# Plasmodium berghei gametocytes: cdpk1 knockout versus wild type 4 minutes after activation

Plasmodium berghei gametocytes lacking the calcium-dependent protein kinase CDPK1 were compared with wild-type parasites 4 minutes after being triggered to form gametes. CDPK1 is a calcium-activated kinase that helps control egress and gamete development, and the study links it to ubiquitination by the SCF-FBXO1 ligase. Proteins were quantified with isobaric tags in the peptide fraction left over after phosphopeptide enrichment, so the data reflect total protein levels rather than phosphorylation.

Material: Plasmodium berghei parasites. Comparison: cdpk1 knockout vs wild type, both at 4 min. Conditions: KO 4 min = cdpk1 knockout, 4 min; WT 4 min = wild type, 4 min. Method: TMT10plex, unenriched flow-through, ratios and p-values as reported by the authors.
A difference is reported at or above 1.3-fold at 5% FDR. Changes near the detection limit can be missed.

Of 1272 proteins tested, none was higher and 1 lower in “KO 4 min” than in “WT 4 min”.

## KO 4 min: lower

| Gene | Description | Fold change |
| --- | --- | --- |
| PBANKA_0929100 | acyl-CoA-binding protein, putative | 1.3-fold |

Protein levels barely differ between knockout and wild type at this time point, so losing the kinase appears to have little effect on protein abundance within minutes of activation. CDPK1 itself measures lower in the knockout, as expected, though not significantly, and a putative acyl-CoA-binding protein falls modestly.